Title: RIOK3 (Serine/threonine-protein kinase RIO3) in Sus scrofa

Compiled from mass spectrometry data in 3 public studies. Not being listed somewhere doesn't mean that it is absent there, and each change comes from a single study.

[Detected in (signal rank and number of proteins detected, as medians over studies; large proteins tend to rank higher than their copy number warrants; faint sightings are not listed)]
- pancreas; no. 2900 of 6900 (1 study)
- pancreatic ductal organoids; no. 3900 of 8300 (1 study)
- liver; no. 3300 of 5600 (1 study)